== Host proteins co-purifying with HA-tagged SARS-CoV-2 NSP9 in human A549 lung cells ==

Human A549 lung adenocarcinoma cells were transduced with a lentivirus expressing SARS-CoV-2 non-structural protein 9 fused to an HA tag. Host proteins bound to it were captured with anti-HA beads and compared with pull-downs of unrelated HA-tagged control proteins or from non-transduced cells. NSP9 is a small single-stranded RNA-binding protein that is part of the viral replication machinery.

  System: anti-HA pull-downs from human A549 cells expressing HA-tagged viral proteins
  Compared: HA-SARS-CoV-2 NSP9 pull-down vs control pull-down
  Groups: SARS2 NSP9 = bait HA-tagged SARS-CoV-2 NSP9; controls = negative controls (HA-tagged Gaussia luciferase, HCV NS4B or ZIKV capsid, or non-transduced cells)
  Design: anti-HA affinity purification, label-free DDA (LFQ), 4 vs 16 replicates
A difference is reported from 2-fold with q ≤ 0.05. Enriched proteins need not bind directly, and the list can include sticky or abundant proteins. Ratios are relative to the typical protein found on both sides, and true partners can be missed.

Of 1745 proteins tested, 6 were enriched.

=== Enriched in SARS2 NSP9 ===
MTHFD1: 64-fold, 4/4 agree; TOLLIP: 5.3-fold, 4/4 agree; ALDH1A1: 3.1-fold, 4/4 agree.

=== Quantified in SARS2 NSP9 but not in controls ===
GTF2F2: 4/4 replicates; SETD2: 4/4 replicates; RIF1: 4/4 replicates.

The folate-metabolism enzyme MTHFD1 stands out with by far the strongest enrichment. That makes it the most prominent host partner of NSP9 in this experiment. The other enriched proteins, including TOLLIP, SETD2, RIF1 and the transcription factor subunit GTF2F2, do not share an obvious single pathway.